Mospd1 Motile sperm domain-containing protein 1 in Mus musculus [Q8VEL0]

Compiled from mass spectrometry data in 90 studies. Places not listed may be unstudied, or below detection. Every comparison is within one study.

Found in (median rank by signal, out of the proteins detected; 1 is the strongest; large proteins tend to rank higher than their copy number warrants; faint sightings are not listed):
quadriceps muscle | no. 1100 of 4700 (2 studies, 770 to 1400)
late 2-cell embryo | no. 1300 of 5200 (2 studies, 1100 to 1500)
tibialis anterior muscle | no. 890 of 2400 (2 studies, 830 to 950)
4-cell embryo | no. 1200 of 3600 (2 studies, 1000 to 1300)
extensor digitorum longus muscle | no. 1100 of 3400 (2 studies, 1000 to 1300)
gastrocnemius muscle | no. 1200 of 3400 (4 studies, 540 to 1600)
MII oocytes | no. 1500 of 5200 (2 studies, 1500 to 1600)
late 1-cell embryo | no. 1600 of 5200 (2 studies, 1300 to 1900)
pancreas | no. 2000 of 7400 (2 studies, 1800 to 2200)
Paneth cells (Mus musculus with Salmonella enterica) | no. 1700 of 4600 (1 study)
astrocytes | no. 2000 of 6200 (1 study)
cardiomyocytes | no. 1900 of 5800 (2 studies, 1200 to 2600)
flexor digitorum brevis muscle | no. 1100 of 1700 (1 study)
brain endothelial cells | no. 1900 of 4900 (4 studies, 1400 to 2300)
Paneth cells | no. 1800 of 4600 (1 study)
2-cell embryo | no. 1200 of 1800 (2 studies, 1000 to 1400)
skeletal muscle fibers | no. 1200 of 1800 (1 study)
skeletal muscle | no. 1600 of 3000 (12 studies, middle half 1300 to 1900)
circle of Willis | no. 2000 of 4000 (1 study)
subcutaneous adipose tissue | no. 2900 of 8700 (1 study)
visceral adipose tissue | no. 3100 of 8700 (1 study)
left ventricle | no. 2400 of 5000 (2 studies, 1800 to 3000)
adipose tissue | no. 2900 of 6500 (1 study)
soleus muscle | no. 2400 of 4600 (4 studies, 1100 to 2700)
cancer-associated fibroblasts | no. 2700 of 5500 (1 study)
diaphragm | no. 2900 of 6100 (1 study)
heart | no. 2600 of 4800 (9 studies, middle half 2200 to 2900)
brown adipose tissue | no. 3000 of 6000 (5 studies, 2000 to 4000)
small intestine epithelium | no. 2800 of 4900 (1 study)
full-grown oocytes | no. 2700 of 4200 (1 study)
oocytes | no. 2500 of 3700 (3 studies, 2000 to 3100)
mini-oocytes | no. 3300 of 6000 (1 study)
spinal cord stem cell cultures | no. 3900 of 7700 (1 study)
subcutaneous white adipose tissue | no. 3800 of 6900 (2 studies, 2700 to 4900)
gonadal white adipocytes | no. 4100 of 7600 (1 study)
epididymal white adipose tissue | no. 3900 of 6700 (2 studies, 3600 to 4300)
hippocampus | no. 4200 of 7300 (1 study)
BV-2 cells | no. 4800 of 8100 (1 study)
forebrain | no. 4700 of 7600 (1 study)
hepatocytes | no. 4800 of 7700 (2 studies, 4200 to 5400)
liver sinusoidal endothelial cells | no. 4500 of 6500 (1 study)
brain | no. 5300 of 7600 (3 studies, 4000 to 7200)
kidney | no. 5700 of 8600 (2 studies, 4600 to 6800)
embryonic fibroblasts | no. 5900 of 9000 (1 study)
liver | no. 6000 of 9200 (2 studies, 4600 to 7300)
spleen | no. 5900 of 8600 (2 studies, 5600 to 6200)

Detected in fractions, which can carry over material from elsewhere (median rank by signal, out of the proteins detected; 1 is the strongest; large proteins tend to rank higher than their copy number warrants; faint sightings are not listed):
B16-F10 cells, protein aggregates | no. 360 of 1400 (1 study)
skeletal muscle, soluble fraction | no. 830 of 3100 (1 study)

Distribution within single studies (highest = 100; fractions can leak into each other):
4-cell embryo 100, late 2-cell embryo 96, late 1-cell embryo 71, MII oocytes 64, down to blastocyst 11
fractions of neural stem cells: nucleus 100, whole 66, cytosol 20

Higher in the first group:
brown adipose tissue of adult mice; germline Ucp1 knockout vs wild type: 1.4× (n=8)
EpCAM+ colonic epithelial cells sorted from distal colon of C57BL/6 mice; wild-type C. rodentium-attached cells (6 dpi) vs uninfected: 1.3× (n=3)
EpCAM+ colonic epithelial cells sorted from distal colon of C57BL/6 mice; CRM12 C. rodentium-attached cells (6 dpi) vs uninfected: 1.4× (n=3)
TRF2ts Trf2-/-;p53-/- mouse embryonic fibroblasts; LB100 vs control shRNA without drug, both after 3 h telomere uncapping at 37 °C: 2.4× (n=3)
mouse embryonic stem cell-derived gastruloids; 120 h vs 0 h: quantified only in 120 h (n=3)
mouse Hepa1-6 hepatoma cells; 6-AN/Cys@ZIF-8 (24 h) vs untreated: 2.3× (n=4)
mini-gut organoids grown from mouse Lgr5+ intestinal stem cells in Matrigel; differentiated enterocyte-like state (Wnt inhibition with IWP-2) vs crypt-like state (Wnt stimulation with CHIR99021): 6.2× (n=3)
mini-gut organoids grown in Matrigel from mouse Lgr5+ intestinal stem cells; differentiated (Wnt inhibition, IWP-2) vs crypt-like (Wnt stimulation, CHIR99021): 6.3× (n=3)
cultured mouse keratinocytes co-cultured with dermal fibroblasts; Foxn1 overexpression vs GFP control, both in normoxia: 2.4×
cultured mouse keratinocytes co-cultured with dermal fibroblasts; Foxn1 overexpression vs GFP control, both in hypoxia: 2.8×
liver of male C57BL/6 mice; CCl4 vs olive oil control: 1.4× (n=3)
livers of adult female mice after 24 h fasting; hepatocyte Tsc1 knockout vs wild type: 1.5× (n=4)
livers of adult female mice after 24 h fasting; hepatocyte Tsc1 knockout with RagA GTP vs wild type: 1.7× (n=4)
oocytes isolated from mouse ovaries; postnatal day 5 vs day 2: 3.8× (n=6)
primary myoblasts isolated from mouse gastrocnemius muscle and expanded in culture; ERK inhibitor (24 h) vs DMSO: 4.1× (n=3)

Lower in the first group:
mouse oocytes and preimplantation embryos; 8-cell embryo vs 4-cell embryo: 1.8× (n=3)
membrane fraction of bone marrow cells from INR leukemic mice co-cultured with bone marrow endothelial cells; Compound 27 Elovl1 inhibitor (7 days) vs vehicle: 1.6× (n=3)
mouse embryonic fibroblasts and early iPSC colonies during reprogramming with Yamanaka factors; day 3 vs day 0 of reprogramming, CYLD-deficient: 1.8× (n=3)
quiescent primary lung fibroblasts from mice, grown to confluence in culture; 32 °C vs 37 °C, both in 350 mOsm/l medium: 1.6× (n=2)
oocyte-like cells (mini-oocytes) induced in culture from mouse embryonic stem cells vs fully grown oocytes collected from ovaries of mice; 4F mini-oocytes (day 21) vs in vivo fully grown oocytes: 1.9× (n=3)
mouse oocytes and preimplantation embryos; morula vs 8-cell embryo: 2.2× (n=3)
right ventricle of mice; Pkp2 conditional knockout vs control: 2.2× (n=5)
right ventricle of adult mice; high-fat diet, L-NAME and chronic hypoxia vs standard chow diet: 1.9× (n=4)
right ventricle of adult mice; chronic hypoxia vs standard chow diet (normoxia): 1.5× (n=4)
spleen of C57BL/6J mice; 4 weeks vs 1 week of age: quantified only in 1 week (n=10)

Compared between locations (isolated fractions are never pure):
Mus musculus; brain capillary fraction vs whole brain lysate: 4.6× higher (n=4)
Mus musculus; isolated brain endothelial cells vs full brain tissue: 2.8× higher (n=4)
Mus musculus; cTECs vs mTECs: 1.4× lower (n=3)
mouse neural stem cells; nucleus vs cytosol: 3.7× higher (n=4)